== LPG 22:6 ==

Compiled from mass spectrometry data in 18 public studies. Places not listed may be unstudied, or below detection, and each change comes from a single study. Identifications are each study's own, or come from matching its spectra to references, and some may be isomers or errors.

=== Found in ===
- liver (Mus musculus); 4 studies
- cerebral cortex (Mus musculus); 3 studies
- basal ganglia (Mus musculus); 2 studies
- cerebellum (Mus musculus); 2 studies
- hippocampus (Mus musculus); 2 studies
- hypothalamus (Mus musculus); 2 studies
- medulla (Mus musculus); 2 studies
- midbrain (Mus musculus); 2 studies
- olfactory bulb (Mus musculus); 2 studies
- pons (Mus musculus); 2 studies
- thalamus (Mus musculus); 2 studies
- 17CM98 cells (Canis lupus familiaris); 1 study
- Abram cells (Canis lupus familiaris); 1 study
- Angus cells (Canis lupus familiaris); 1 study
- Bliley cells (Canis lupus familiaris); 1 study
- C2 cells (Canis lupus familiaris); 1 study
- CML10C2 cells (Canis lupus familiaris); 1 study
- CML6M cells (Canis lupus familiaris); 1 study
- CMT12 cells (Canis lupus familiaris); 1 study
- CMT27 cells (Canis lupus familiaris); 1 study
- Cindy-HSA cells (Canis lupus familiaris); 1 study
- D17 cells (Canis lupus familiaris); 1 study
- DH82 cells (Canis lupus familiaris); 1 study
- Den-HSA cells (Canis lupus familiaris); 1 study
- HMPOS cells (Canis lupus familiaris); 1 study
- McKinley cells (Canis lupus familiaris); 1 study
- Moresco cells (Canis lupus familiaris); 1 study
- Nike cells (Canis lupus familiaris); 1 study
- OS24 cells (Canis lupus familiaris); 1 study
- OSA8 cells (Canis lupus familiaris); 1 study
- PARKS cells (Canis lupus familiaris); 1 study
- SB cells (Canis lupus familiaris); 1 study
- STSA-1 cells (Canis lupus familiaris); 1 study
- Tyler1 cells (Canis lupus familiaris); 1 study
- Tyler2 cells (Canis lupus familiaris); 1 study
- Yamane cells (Canis lupus familiaris); 1 study
- skeletal muscle (Danio rerio); 1 study
- brain organoids (Homo sapiens); 1 study
- intestinal lumen (Homo sapiens); 1 study
- RCC4 cells (Homo sapiens); 1 study
- heart (Mus musculus); 1 study
- adrenal gland (Mus musculus); 1 study
- brown adipose tissue (Mus musculus); 1 study
- kidney (Mus musculus); 1 study
- small intestine (Mus musculus); 1 study
- testis (Mus musculus); 1 study
- epididymal adipose tissue (Mus musculus); 1 study
- skeletal muscle (Mus musculus); 1 study
- ear skin (Mus musculus); 1 study
- brain (Mus musculus); 1 study
- cortex (Mus musculus); 1 study
- optic tectum (Xenopus laevis); 1 study

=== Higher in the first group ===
- human iPSC-derived brain organoids | PTEN and TP53 knockout vs wild type, both 1 month old | 2.2x (n=5)
- cerebral cortex of male C57BL/6J mice | aged (112 weeks) vs young (8 weeks) | 1.6x (n=5)
- ear skin of mice at 10 weeks of age | Spade vs wild type at 10 weeks | 2.5x (n=3)
- liver of male C57BL/6J mice | aged (112 weeks) vs young (8 weeks) | 1.6x (n=5)

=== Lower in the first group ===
- liver of adult female C57BL/6J mice fed a high-fat diet | ethanol gavage vs saline gavage, both on a high-fat diet | 2.4x (n=7)